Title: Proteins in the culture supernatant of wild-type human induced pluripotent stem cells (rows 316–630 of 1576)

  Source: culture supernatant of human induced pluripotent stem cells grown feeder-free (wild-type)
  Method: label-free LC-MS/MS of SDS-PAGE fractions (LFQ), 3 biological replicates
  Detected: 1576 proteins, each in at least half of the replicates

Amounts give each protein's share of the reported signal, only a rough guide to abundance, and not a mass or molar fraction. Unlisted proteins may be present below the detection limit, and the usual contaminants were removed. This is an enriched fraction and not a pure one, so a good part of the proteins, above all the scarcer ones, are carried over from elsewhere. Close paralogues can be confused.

Large ribosomal subunit protein uL18 (RPL5): 0.022%, usual location: cytoplasm and nucleus; F-actin-capping protein subunit beta (CAPZB): 0.022%, usual location: cytoplasm and cytoskeleton; Large ribosomal subunit protein eL14 (RPL14): 0.021%, usual location: cytoplasm; Aldo-keto reductase family 1 member B1 (AKR1B1): 0.021%, usual location: cytoplasm; T-complex protein 1 subunit epsilon (CCT5): 0.021%, usual location: cytoplasm and cytoskeleton; Small ribosomal subunit protein uS8 (RPS15A): 0.021%, usual location: cytoplasm and nucleus; Chloride intracellular channel protein 4 (CLIC4): 0.021%, usual location: cytoplasm and cytoskeleton; Semaphorin-3A (SEMA3A): 0.021%, usual location: secreted; Tubulin beta chain (TUBB): 0.021%, usual location: cytoplasm and cytoskeleton; Nucleobindin-1 (NUCB1): 0.021%, usual location: Golgi and cytoplasm; Midkine (MDK): 0.021%, usual location: secreted; SERPINE1 mRNA-binding protein 1 (SERBP1): 0.021%, usual location: cytoplasm and nucleus; Heat shock 70 kDa protein 1A (HSPA1A/HSPA1B): 0.02%, usual location: cytoplasm and nucleus; TNC: 0.02%; Small ubiquitin-related modifier 1 (SUMO1): 0.02%, usual location: nucleus and cytoplasm; Calreticulin (CALR): 0.02%, usual location: endoplasmic reticulum and cytoplasm; Thrombospondin-2 (THBS2): 0.02%; Talin-1 (TLN1): 0.02%, usual location: cell projection and ruffle membrane; Lactoylglutathione lyase (GLO1): 0.02%; Annexin A3 (ANXA3): 0.02%; Proteasome subunit beta type-3 (PSMB3): 0.02%, usual location: cytoplasm and nucleus; cDNA FLJ54111, highly similar to Serotransferrin (B4DI57): 0.019%.
Insulin-like growth factor-binding protein 6 (IGFBP6): 0.019%, usual location: secreted; Collagen alpha-1(VII) chain (COL7A1): 0.019%, usual location: secreted and extracellular space; Cadherin-1 (CDH1): 0.019%, usual location: cell junction and adherens junction; Phosphoribosylformylglycinamidine synthase (PFAS): 0.019%, usual location: cytoplasm; Serine/threonine-protein phosphatase 2A 65 kDa regulatory subunit A alpha isoform (PPP2R1A): 0.019%, usual location: cytoplasm and nucleus; Kinesin-like protein KIF23 (KIF23): 0.019%, usual location: nucleus and cytoplasm; IGL@ protein (IGL@): 0.019%; Cytosolic non-specific dipeptidase (CNDP2): 0.019%, detected in 2 of 3, usual location: cytoplasm; Stanniocalcin-1 (STC1): 0.019%, usual location: secreted; Complement factor B (CFB): 0.019%, usual location: secreted and cell surface; Keratin, type I cytoskeletal 18 (KRT18): 0.019%, usual location: nucleus and cytoplasm; cDNA, FLJ96580, highly similar to Homo sapiens hepatoma-derived growth factor (high-mobility group protein 1-like) (HDGF), mRNA (B2RDE8): 0.019%; ELAV-like protein 1 (ELAVL1): 0.019%, usual location: cytoplasm and nucleus; Splicing factor, proline- and glutamine-rich (SFPQ): 0.019%, usual location: nucleus and cytoplasm; Platelet-derived growth factor subunit A (PDGFA): 0.018%, usual location: secreted; Small ribosomal subunit protein uS15 (RPS13): 0.018%, usual location: cytoplasm and nucleus; Ferritin light chain (FTL): 0.018%, detected in 2 of 3, usual location: cytoplasmic vesicle and autophagosome; Adipocyte enhancer-binding protein 1 (AEBP1): 0.018%, usual location: secreted and cytoplasm; Lupus La protein (SSB): 0.018%, usual location: nucleus; Ubiquitin-conjugating enzyme E2 K (UBE2K): 0.018%, usual location: cytoplasm; Microtubule-associated protein 1B (MAP1B): 0.018%, usual location: cytoplasm and cytoskeleton; Large ribosomal subunit protein eL13 (RPL13): 0.018%, usual location: cytoplasm.
Serpin H1 (SERPINH1): 0.018%, usual location: endoplasmic reticulum; Large ribosomal subunit protein P1 (RPLP1): 0.018%; U1 small nuclear ribonucleoprotein A (SNRPA): 0.018%, usual location: nucleus; Peptidyl-prolyl cis-trans isomerase FKBP3 (FKBP3): 0.017%, usual location: nucleus; Large ribosomal subunit protein uL5 (RPL11): 0.017%, usual location: nucleus and nucleolus; Endothelial differentiation-related factor 1 (EDF1): 0.017%, usual location: cytoplasm and nucleus; Small ribosomal subunit protein eS27 (RPS27): 0.017%, usual location: cytoplasm and nucleus; Desmocollin-2 (DSC2): 0.017%, usual location: cell membrane and cell junction; DNA damage-binding protein 1 (DDB1): 0.017%, usual location: cytoplasm and nucleus; V-type proton ATPase subunit S1 (ATP6AP1): 0.017%, usual location: endoplasmic reticulum and cytoplasmic vesicle; Nucleosome assembly protein 1-like 1 (NAP1L1): 0.017%, usual location: nucleus and melanosome; Nucleosome assembly protein 1-like 4 (NAP1L4): 0.017%, usual location: nucleus and cytoplasm; Centrosomal protein of 89 kDa (CEP89): 0.017%, usual location: cytoplasm and cytosol; Small ribosomal subunit protein eS17 (RPS17): 0.017%, usual location: cytoplasm and nucleus; Myosin-10 (MYH10): 0.016%, usual location: cell projection and lamellipodium; Ubiquitin thioesterase OTUB1 (OTUB1): 0.016%, usual location: cytoplasm; Large ribosomal subunit protein eL8 (RPL7A): 0.016%, usual location: cytoplasm; Alpha-mannosidase 2 (MAN2A1): 0.016%, usual location: Golgi; Glyoxalase domain-containing protein 4 (GLOD4): 0.016%, usual location: mitochondrion; Kunitz-type protease inhibitor 1 (SPINT1): 0.016%, usual location: secreted and cytoplasm; Small ribosomal subunit protein eS10 (RPS10-NUDT3): 0.016%; Calmodulin-3 (CALM3/CALM1/CALM2): 0.016%, detected in 2 of 3, usual location: cytoplasm and cytoskeleton.
Thioredoxin-like protein 1 (TXNL1): 0.016%, usual location: cytoplasm and nucleus; Histone-binding protein RBBP4 (RBBP4): 0.016%, usual location: nucleus and chromosome; Lamin-B2 (LMNB2): 0.016%, usual location: nucleus; Proteasome subunit beta type-2 (PSMB2): 0.016%, usual location: cytoplasm and nucleus; Vesicular integral-membrane protein VIP36 (LMAN2): 0.016%, usual location: endoplasmic reticulum and Golgi; Large ribosomal subunit protein uL30 (RPL7): 0.016%, usual location: cytoplasm; Hydroxymethylglutaryl-CoA synthase, cytoplasmic (HMGCS1): 0.016%, usual location: cytoplasm; Elongation factor 1-beta (EEF1B2): 0.015%; Gamma-glutamyl hydrolase (GGH): 0.015%, usual location: secreted and extracellular space; Large ribosomal subunit protein eL22 (RPL22): 0.015%, usual location: cytoplasm; Nascent polypeptide-associated complex subunit alpha (NACA): 0.015%, usual location: cytoplasm and nucleus; Left-right determination factor 1 (LEFTY1): 0.015%, usual location: secreted; Phosphoglucomutase-1 (PGM1): 0.015%, usual location: cytoplasm; Calponin-3 (CNN3): 0.015%; Tryptophan--tRNA ligase, cytoplasmic (WARS1): 0.015%, usual location: cytoplasm; Prostasin (PRSS8): 0.015%, usual location: cell membrane and secreted; Beta-1,4-glucuronyltransferase 1 (B4GAT1): 0.015%, usual location: Golgi; Serine-threonine kinase receptor-associated protein (STRAP): 0.015%, usual location: cytoplasm and nucleus; T-complex protein 1 subunit zeta (CCT6A): 0.015%, usual location: cytoplasm; Small nuclear ribonucleoprotein Sm D1 (SNRPD1): 0.015%, usual location: cytoplasm and cytosol; Proteasome subunit beta type-4 (PSMB4): 0.015%, usual location: cytoplasm and nucleus; Ferritin heavy chain (FTH1): 0.015%, usual location: cytoplasm and lysosome.
Matrin-3 (MATR3): 0.015%, usual location: nucleus; Protein kinase C-binding protein NELL2 (NELL2): 0.015%, usual location: secreted; FRAS1-related extracellular matrix protein 2 (FREM2): 0.014%, usual location: cell membrane; Small ribosomal subunit protein eS26 (RPS26/RPS26P11): 0.014%, usual location: cytoplasm and cytosol; Dipeptidyl peptidase 3 (DPP3): 0.014%, usual location: cytoplasm and cytosol; Programmed cell death 6-interacting protein (PDCD6IP): 0.014%, usual location: cytoplasm and cytosol; ADP-sugar pyrophosphatase (NUDT5): 0.014%, usual location: nucleus; Fibroblast growth factor 19 (FGF19): 0.014%, usual location: secreted; ATP-citrate synthase (ACLY): 0.014%, usual location: cytoplasm and cytosol; Cysteine and glycine-rich protein 1 (CSRP1): 0.014%, usual location: nucleus; cDNA FLJ60424, highly similar to Junction plakoglobin (B4DE59): 0.014%; T-complex protein 1 subunit eta (CCT7): 0.014%, detected in 2 of 3, usual location: cytoplasm; Alcohol dehydrogenase class-3 (ADH5): 0.014%, usual location: cytoplasm; Eukaryotic translation initiation factor 3 subunit G (EIF3G): 0.014%, usual location: cytoplasm and nucleus; Poly(U)-binding-splicing factor PUF60 (PUF60): 0.014%, usual location: nucleus; Adapter SH3BGRL (SH3BGRL): 0.014%, detected in 2 of 3, usual location: cytoplasm and cytosol; Actin-related protein 3 (ACTR3): 0.014%, usual location: cytoplasm and cytoskeleton; Thioredoxin domain-containing protein 17 (TXNDC17): 0.014%, detected in 2 of 3, usual location: cytoplasm; Golgi membrane protein 1 (GOLM1): 0.014%, usual location: Golgi; Gamma-glutamylcyclotransferase (GGCT): 0.013%; Small ribosomal subunit protein eS6 (RPS6): 0.013%, usual location: cytoplasm and nucleus; Endogenous retroviral envelope protein HEMO (ERVMER34-1): 0.013%, usual location: cell membrane and secreted.
Small ribosomal subunit protein uS12 (RPS23): 0.013%, usual location: cytoplasm and cytosol; Glia maturation factor beta (GMFB): 0.013%; Dystrophin (DMD): 0.013%, usual location: cell membrane and sarcolemma; Septin-2 (SEPTIN2): 0.013%, usual location: cytoplasm and cytoskeleton; Drebrin (DBN1): 0.013%, usual location: cytoplasm and cell projection; High mobility group protein B2 (HMGB2): 0.013%, usual location: nucleus and chromosome; Proteasome subunit beta type-7 (PSMB7): 0.013%, usual location: cytoplasm and nucleus; Cochlin (COCH): 0.013%, usual location: secreted and extracellular space; Exostosin-like 2 (EXTL2): 0.013%, usual location: endoplasmic reticulum and secreted; Dyslexia-associated protein KIAA0319-like protein (KIAA0319L): 0.013%, usual location: cytoplasmic granule membrane and Golgi; Inorganic pyrophosphatase (PPA1): 0.013%, usual location: cytoplasm; D-3-phosphoglycerate dehydrogenase (PHGDH): 0.013%; Chromobox protein homolog 1 (CBX1): 0.012%, usual location: nucleus; Nucleoprotein TPR (TPR): 0.012%, usual location: nucleus and nuclear pore complex; Na(+)/H(+) exchange regulatory cofactor NHE-RF1 (NHERF1): 0.012%, usual location: cytoplasm and apical cell membrane; Junctional adhesion molecule A (F11R): 0.012%, usual location: cell junction and tight junction; Lysyl oxidase homolog 2 (LOXL2): 0.012%, usual location: secreted and extracellular space; Cystathionine beta-synthase (CBS): 0.012%, usual location: cytoplasm and nucleus; Collagen alpha-2(IV) chain (COL4A2): 0.012%, usual location: secreted and extracellular space; Heavy chain of factor I (Q6LAM1): 0.012%; Neurotensin/neuromedin N (NTS): 0.012%, usual location: secreted and cytoplasmic vesicle; Heterogeneous nuclear ribonucleoprotein Q (SYNCRIP): 0.012%, usual location: cytoplasm and microsome.
Collagen alpha-1(XVIII) chain (COL18A1): 0.012%, usual location: secreted and extracellular space; Large ribosomal subunit protein P2 (RPLP2): 0.012%; Synaptic vesicle membrane protein VAT-1 homolog (VAT1): 0.012%, usual location: cytoplasm and mitochondrion; Eukaryotic translation initiation factor 3 subunit I (EIF3I): 0.012%, usual location: cytoplasm; High mobility group protein B3 (HMGB3): 0.012%, usual location: nucleus and chromosome; Syndecan-4 (SDC4): 0.011%, usual location: membrane and secreted; SUMO-conjugating enzyme UBC9 (UBE2I): 0.011%, usual location: nucleus and cytoplasm; Plectin (PLEC): 0.011%, usual location: cytoplasm and cytoskeleton; S-phase kinase-associated protein 1 (SKP1): 0.011%; Large ribosomal subunit protein eL18 (RPL18): 0.011%, usual location: cytoplasm and cytosol; Cerberus (CER1): 0.011%; Costars family protein ABRACL (ABRACL): 0.011%, detected in 2 of 3; Obg-like ATPase 1 (OLA1): 0.011%, usual location: cytoplasm and nucleus; Protein CutA (CUTA): 0.011%; Small ribosomal subunit protein uS4 (RPS9): 0.011%, usual location: cytoplasm and nucleus; Twinfilin-2 (TWF2): 0.011%, usual location: cytoplasm and cytoskeleton; PDZ and LIM domain protein 5 (PDLIM5): 0.011%, usual location: postsynaptic density and presynapse; Brain acid soluble protein 1 (BASP1): 0.011%, usual location: cell membrane and cell projection; Ran-specific GTPase-activating protein (RANBP1): 0.011%; Large ribosomal subunit protein eL27 (RPL27): 0.011%, usual location: cytoplasm and cytosol; Sorbitol dehydrogenase (SORD): 0.011%, usual location: mitochondrion and cell projection; Serine/threonine-protein phosphatase PP1-alpha catalytic subunit (PPP1CA): 0.011%, usual location: cytoplasm and nucleus.
Small nuclear ribonucleoprotein-associated proteins B and B' (SNRPB/SNRPN): 0.011%, usual location: cytoplasm and cytosol; Lamina-associated polypeptide 2, isoforms beta/gamma (TMPO): 0.011%, usual location: nucleus and cytoplasm; Secreted frizzled-related protein 1 (SFRP1): 0.011%, usual location: secreted; Large ribosomal subunit protein eL15 (RPL15): 0.011%, usual location: cytoplasm; Large ribosomal subunit protein uL14 (RPL23): 0.011%, usual location: cytoplasm; F-actin-capping protein subunit alpha-2 (CAPZA2): 0.01%; Platelet-activating factor acetylhydrolase IB subunit alpha2 (PAFAH1B2): 0.01%, usual location: cytoplasm; Endoplasmin (HSP90B1): 0.01%, usual location: endoplasmic reticulum and sarcoplasmic reticulum lumen; ATP-dependent RNA helicase A (DHX9): 0.01%, usual location: nucleus and nucleoplasm; Cysteine and glycine-rich protein 2 (CSRP2): 0.01%, usual location: nucleus; Protein mago nashi homolog 2 (MAGOHB): 0.01%, usual location: nucleus; Acidic leucine-rich nuclear phosphoprotein 32 family member B (ANP32B): 0.01%, usual location: nucleus and cytoplasm; RNA-binding protein FUS (FUS): 0.01%, usual location: nucleus; Galectin-1 (LGALS1): 0.01%, detected in 2 of 3, usual location: secreted and extracellular space; Putative heat shock protein HSP 90-beta 2 (HSP90AB2P): 0.01%, detected in 2 of 3, usual location: cytoplasm; Large ribosomal subunit protein eL20 (RPL18A): 0.01%, usual location: cytoplasm; Protein disulfide-isomerase A6 (PDIA6): 0.01%, usual location: endoplasmic reticulum and cell membrane; Acidic leucine-rich nuclear phosphoprotein 32 family member A (ANP32A): 0.01%, detected in 2 of 3, usual location: nucleus and cytoplasm; Collagen alpha-2(V) chain (COL5A2): 0.01%, usual location: secreted and extracellular space; Transcription intermediary factor 1-beta (TRIM28): 0.01%, usual location: nucleus; Eukaryotic translation initiation factor 4E (EIF4E): 0.01%, usual location: cytoplasm and p-body; Chromobox protein homolog 5 (CBX5): 0.01%, usual location: nucleus and chromosome.
Inactive tyrosine-protein kinase 7 (PTK7): 0.0099%, usual location: membrane and cell junction; Eukaryotic translation initiation factor 3 subunit A (EIF3A): 0.0099%, detected in 2 of 3, usual location: cytoplasm; Hypoxanthine-guanine phosphoribosyltransferase (HPRT1): 0.0099%, usual location: cytoplasm; Small ribosomal subunit protein eS10 (RPS10/RPS10P5): 0.0099%, usual location: cytoplasm and nucleus; Spliceosome RNA helicase DDX39B (DDX39B): 0.0099%, usual location: nucleus and cytoplasm; Multifunctional procollagen lysine hydroxylase and glycosyltransferase LH3 (PLOD3): 0.0098%, usual location: rough endoplasmic reticulum and endoplasmic reticulum; Signal recognition particle 14 kDa protein (SRP14): 0.0098%, usual location: cytoplasm; Ras-related protein Rab-7a (RAB7A): 0.0098%, usual location: cytoplasmic vesicle and phagosome membrane; Splicing factor 3B subunit 3 (SF3B3): 0.0098%, usual location: nucleus; Heterogeneous nuclear ribonucleoprotein F (HNRNPF): 0.0097%, usual location: nucleus and nucleoplasm; Serine/threonine-protein phosphatase 2A catalytic subunit alpha isoform (PPP2CA): 0.0097%, usual location: cytoplasm and nucleus; Epithelial cell adhesion molecule (EPCAM): 0.0097%, usual location: lateral cell membrane and cell junction; Ras-related protein Rab-6A (RAB6A): 0.0097%, usual location: Golgi and cytoplasmic vesicle; Macrophage-capping protein (CAPG): 0.0097%, usual location: nucleus and cytoplasm; Thy-1 membrane glycoprotein (THY1): 0.0096%, usual location: cell membrane; Guanine nucleotide-binding protein G(I)/G(S)/G(T) subunit beta-1 (GNB1): 0.0096%; Microtubule-actin cross-linking factor 1, isoforms 1/2/3/4/5 (MACF1): 0.0096%, usual location: cytoplasm and cytoskeleton; Leucine-rich repeat-containing protein 47 (LRRC47): 0.0096%; DNA replication licensing factor MCM3 (MCM3): 0.0096%, usual location: nucleus and chromosome; Aminoacyl tRNA synthase complex-interacting multifunctional protein 1 (AIMP1): 0.0095%, usual location: nucleus and cytoplasm; Small ribosomal subunit protein uS17 (RPS11): 0.0095%, usual location: cytoplasm and nucleus; NSFL1 cofactor p47 (NSFL1C): 0.0094%, usual location: nucleus and Golgi.
Heterogeneous nuclear ribonucleoprotein L (HNRNPL): 0.0094%, usual location: nucleus and nucleoplasm; Bifunctional glutamate/proline--tRNA ligase (EPRS1): 0.0094%, usual location: cytoplasm and cytosol; Lipolysis-stimulated lipoprotein receptor (LSR): 0.0093%, usual location: cell membrane and cell junction; SH3 domain-binding glutamic acid-rich-like protein 3 (SH3BGRL3): 0.0093%, detected in 2 of 3, usual location: cytoplasm and cytosol; Glutaminyl-peptide cyclotransferase (QPCT): 0.0093%, usual location: secreted; Fermitin family homolog 2 (FERMT2): 0.0093%, usual location: cytoplasm and cell cortex; Microtubule-associated protein 4 (MAP4): 0.0093%, usual location: cytoplasm and cytoskeleton; Splicing factor 3B subunit 2 (SF3B2): 0.0093%, usual location: nucleus; Matrix metalloproteinase-9 (B7Z507): 0.0093%; Isopentenyl-diphosphate Delta-isomerase 1 (IDI1): 0.0093%, usual location: peroxisome; Guanine nucleotide-binding protein G(i) subunit alpha-2 (GNAI2): 0.0093%, usual location: cytoplasm and cytoskeleton; Exportin-1 (XPO1): 0.0092%, usual location: cytoplasm and nucleus; Protein disulfide-isomerase (P4HB): 0.0092%, usual location: endoplasmic reticulum and melanosome; LIM and SH3 domain protein 1 (LASP1): 0.0092%, usual location: cytoplasm and cell cortex; Claudin-6 (CLDN6): 0.0091%, usual location: cell junction and tight junction; FACT complex subunit SPT16 (SUPT16H): 0.0091%, usual location: nucleus and chromosome; Protein SGT1 homolog (SUGT1): 0.0091%, usual location: cytoplasm and nucleus; Matrilin-3 (MATN3): 0.0091%, usual location: secreted; S-methyl-5'-thioadenosine phosphorylase (MTAP): 0.009%, usual location: cytoplasm and nucleus; Large ribosomal subunit protein uL22 (RPL17): 0.0089%, usual location: cytoplasm; ADP-ribosylation factor 1 (ARF1/ARF3): 0.0089%, usual location: Golgi and synapse; Actin-related protein 2/3 complex subunit 3 (ARPC3): 0.0088%, usual location: cytoplasm and cytoskeleton.
Nicotinate-nucleotide pyrophosphorylase [carboxylating] (QPRT): 0.0088%; UV excision repair protein RAD23 homolog B (RAD23B): 0.0088%, usual location: nucleus and cytoplasm; Coatomer subunit alpha (COPA): 0.0088%, usual location: cytoplasm and Golgi; Large ribosomal subunit protein eL31 (RPL31): 0.0088%, usual location: cytoplasm; Caspase-3 (CASP3): 0.0088%, usual location: cytoplasm; Laminin subunit beta-2 (LAMB2): 0.0088%, usual location: secreted and extracellular space; Bleomycin hydrolase (BLMH): 0.0087%, usual location: cytoplasm and cytoplasmic granule; Complement component 1 Q subcomponent-binding protein, mitochondrial (C1QBP): 0.0087%, usual location: mitochondrion and nucleus; Prefoldin subunit 2 (PFDN2): 0.0087%, usual location: nucleus and cytoplasm; Protocadherin-1 (PCDH1): 0.0087%, usual location: cell junction and cell membrane; Destrin (DSTN): 0.0086%; MARCKS-related protein (MARCKSL1): 0.0086%, usual location: cytoplasm and cytoskeleton; Neutral alpha-glucosidase AB (GANAB): 0.0086%, usual location: endoplasmic reticulum and Golgi; Histidine--tRNA ligase, cytoplasmic (HARS1): 0.0086%, usual location: cytoplasm; POTE ankyrin domain family member B3 (POTEB3/POTEB/POTEB2): 0.0086%; Serine protease 23 (PRSS23): 0.0085%, usual location: secreted; Activated RNA polymerase II transcriptional coactivator p15 (SUB1): 0.0085%, usual location: nucleus; Glutathione S-transferase omega-1 (GSTO1): 0.0085%, usual location: cytoplasm and cytosol; Heterogeneous nuclear ribonucleoprotein A3 (HNRNPA3): 0.0085%, usual location: nucleus; Spermine synthase (SMS): 0.0084%; Dynein light chain roadblock-type 1 (DYNLRB1/DYNLRB2): 0.0084%, detected in 2 of 3, usual location: cytoplasm and cytoskeleton; Glutaredoxin-3 (GLRX3): 0.0083%, usual location: cytoplasm and cytosol.
Hsp90 co-chaperone Cdc37 (CDC37): 0.0083%, usual location: cytoplasm; Histone H2B type 1-H (H2BC9): 0.0082%, usual location: nucleus and chromosome; Serine/threonine-protein phosphatase 2A activator (PTPA): 0.0082%, usual location: cytoplasm and nucleus; Small nuclear ribonucleoprotein E (SNRPE): 0.0082%, usual location: cytoplasm and cytosol; Proteasome activator complex subunit 1 (PSME1): 0.0082%; Cytosolic acyl coenzyme A thioester hydrolase (ACOT7): 0.0081%, usual location: cytoplasm and cytosol; Palmitoyl-protein thioesterase 1 (PPT1): 0.0081%, usual location: lysosome and secreted; Glutathione peroxidase 3 (GPX3): 0.0081%, usual location: secreted; Actin-related protein 2/3 complex subunit 2 (ARPC2): 0.0081%, usual location: cytoplasm and cytoskeleton; Endoplasmic reticulum resident protein 29 (ERP29): 0.0081%, usual location: endoplasmic reticulum and melanosome; Nuclear mitotic apparatus protein 1 (NUMA1): 0.0081%, usual location: nucleus and nucleoplasm; Large ribosomal subunit protein uL2 (RPL8): 0.008%, usual location: cytoplasm; Protein disulfide-isomerase A4 (PDIA4): 0.008%, usual location: endoplasmic reticulum and melanosome; Apoptosis inhibitor 5 (API5): 0.0079%, usual location: nucleus and cytoplasm; Splicing factor 3B subunit 1 (SF3B1): 0.0079%, usual location: nucleus; Glucosamine-6-phosphate deaminase 1 (GNPDA1): 0.0079%, usual location: cytoplasm; Ras-related C3 botulinum toxin substrate 1 (RAC1): 0.0078%, usual location: cell membrane and melanosome; Adenylate kinase 2, mitochondrial (AK2): 0.0078%, usual location: mitochondrion; KH domain-containing, RNA-binding, signal transduction-associated protein 1 (KHDRBS1): 0.0078%, usual location: nucleus and cytoplasm; Protein phosphatase 1 regulatory subunit 14B (PPP1R14B): 0.0078%, usual location: cytoplasm; Solute carrier family 2, facilitated glucose transporter member 3 (SLC2A3): 0.0078%, usual location: cell membrane and perikaryon; Fibulin-2 (FBLN2): 0.0078%, usual location: secreted and extracellular space.
Branched-chain-amino-acid aminotransferase, cytosolic (BCAT1): 0.0078%, usual location: cytoplasm; CD59 glycoprotein (CD59): 0.0078%, usual location: cell membrane and secreted; Large ribosomal subunit protein uL13 (RPL13A): 0.0077%, detected in 2 of 3, usual location: cytoplasm; Acylamino-acid-releasing enzyme (APEH): 0.0077%, usual location: cytoplasm; Thioredoxin domain-containing protein 5 (TXNDC5): 0.0077%, usual location: endoplasmic reticulum; Nucleolar and coiled-body phosphoprotein 1 (NOLC1): 0.0077%, usual location: nucleus and nucleolus; Phosphoserine phosphatase (PSPH): 0.0077%, usual location: cytoplasm and cytosol; Tropomyosin beta chain (TPM2): 0.0076%, usual location: cytoplasm and cytoskeleton; Growth factor receptor-bound protein 2 (GRB2): 0.0076%, usual location: nucleus and cytoplasm; Far upstream element-binding protein 2 (KHSRP): 0.0075%, usual location: nucleus and cytoplasm; Low molecular weight phosphotyrosine protein phosphatase (ACP1): 0.0075%, usual location: cytoplasm; Soluble calcium-activated nucleotidase 1 (CANT1): 0.0074%, usual location: endoplasmic reticulum and Golgi; Attractin (ATRN): 0.0074%, usual location: cell membrane and secreted; Sortilin-related receptor (SORL1): 0.0074%, usual location: Golgi and endosome membrane; DNA replication licensing factor MCM6 (MCM6): 0.0074%, usual location: nucleus and chromosome; Protein lin-28 homolog A (LIN28A): 0.0074%, usual location: cytoplasm and rough endoplasmic reticulum; Septin-9 (SEPTIN9): 0.0074%, usual location: cytoplasm and cytoskeleton; Eukaryotic translation initiation factor 3 subunit B (EIF3B): 0.0074%, usual location: cytoplasm and stress granule; Activator of 90 kDa heat shock protein ATPase homolog 1 (AHSA1): 0.0074%, usual location: cytoplasm and cytosol; 6-phosphogluconolactonase (PGLS): 0.0074%, usual location: cytoplasm; Splicing factor 3A subunit 3 (SF3A3): 0.0073%, detected in 2 of 3, usual location: nucleus; Endothelial protein C receptor (PROCR): 0.0073%, usual location: membrane.
Serpin B6 (SERPINB6): 0.0073%, detected in 2 of 3, usual location: cytoplasm; CCN family member 1 (CCN1): 0.0072%, usual location: secreted; Ribonuclease T2 (RNASET2): 0.0071%, usual location: secreted and lysosome; Cysteine and histidine-rich domain-containing protein 1 (CHORDC1): 0.0071%; Nesprin-2 (SYNE2): 0.0071%, usual location: nucleus and sarcoplasmic reticulum membrane; Ubiquitin-conjugating enzyme E2 D3 (UBE2D3/UBE2D2): 0.0071%, detected in 2 of 3, usual location: cell membrane and endosome membrane; Ran GTPase-activating protein 1 (RANGAP1): 0.007%, usual location: cytoplasm and nucleus; Large ribosomal subunit protein uL15 (RPL27A): 0.0069%, detected in 2 of 3, usual location: cytoplasm; Gamma-enolase (ENO2): 0.0069%, usual location: cytoplasm and cell membrane; Vascular endothelial growth factor receptor 1 (FLT1): 0.0069%, usual location: cell membrane and endosome; Neurolysin, mitochondrial (NLN): 0.0069%, usual location: mitochondrion and cytoplasm; CYFIP-related Rac1 interactor B (CYRIB): 0.0069%, usual location: membrane and mitochondrion; Receptor-type tyrosine-protein phosphatase F (PTPRF): 0.0069%, usual location: membrane; Transcription factor BTF3 (BTF3): 0.0068%, usual location: cytoplasm and nucleus; RNA-binding protein 8A (RBM8A): 0.0068%, usual location: nucleus and cytoplasm; Procollagen-lysine,2-oxoglutarate 5-dioxygenase 1 (PLOD1): 0.0068%, usual location: rough endoplasmic reticulum membrane; Large ribosomal subunit protein eL6 (RPL6): 0.0067%, usual location: cytoplasm and cytosol; Asparagine--tRNA ligase, cytoplasmic (NARS1): 0.0067%, detected in 2 of 3, usual location: cytoplasm; Ras suppressor protein 1 (RSU1): 0.0067%; Splicing factor 1 (SF1): 0.0067%, usual location: nucleus; Aldo-keto reductase family 1 member A1 (AKR1A1): 0.0067%, usual location: cytoplasm and cytosol; Large ribosomal subunit protein eL21 (RPL21): 0.0066%, usual location: cytoplasm and cytosol.
Collagen alpha-2(VI) chain (COL6A2): 0.0066%, usual location: secreted and extracellular space; Calponin-2 (CNN2): 0.0066%, detected in 2 of 3; Coatomer subunit delta (ARCN1): 0.0066%, usual location: cytoplasm and Golgi; MAM domain-containing protein 2 (MAMDC2): 0.0065%, usual location: secreted and extracellular space; Calponin-1 (CNN1): 0.0065%, detected in 2 of 3; Programmed cell death protein 5 (PDCD5): 0.0065%, detected in 2 of 3; Amyloid beta precursor like protein 2 (APLP2): 0.0065%, usual location: cell membrane and nucleus.